**C-Maf-inducing protein (Cmip) in Rattus norvegicus [A0A0G2JYB9]**

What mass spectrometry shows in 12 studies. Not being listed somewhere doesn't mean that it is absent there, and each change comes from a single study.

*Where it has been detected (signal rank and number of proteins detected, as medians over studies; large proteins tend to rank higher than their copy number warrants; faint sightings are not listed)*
- spinal cord  #2500 of 6700 (2 studies, 2100 to 2900)
- cortical neurons  #2500 of 4700 (1 study)
- trigeminal ganglion  #2600 of 4800 (1 study)
- INS-1E cells  #4000 of 10000 (1 study)
- frontal cortex  #3200 of 5800 (2 studies, 3100 to 3300)
- medial prefrontal cortex  #3100 of 4500 (1 study)
- hippocampus  #4500 of 8500 (2 studies, 3900 to 5100)
- heart primordium  #4700 of 7200 (1 study)

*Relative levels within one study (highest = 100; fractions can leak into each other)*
- fractions of INS-1E cells: cytoplasm 100, whole 42, nucleus 19, membranes 14

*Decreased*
- thapsigargin 200 nM (16 h) vs untreated [rat INS-1E insulinoma cells]: 1.6x (n=2)
- thapsigargin 200 nM (24 h) vs untreated [rat INS-1E insulinoma cells]: 1.6x (n=2)

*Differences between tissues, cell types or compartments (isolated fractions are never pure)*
- cytoplasm vs total lysate [Rattus norvegicus INS-1E cells]: 1.9x higher (n=3)
- membrane fraction vs total lysate [Rattus norvegicus INS-1E cells]: 3.7x lower (n=3)
- nucleus vs total lysate [Rattus norvegicus INS-1E cells]: 2.3x lower (n=3)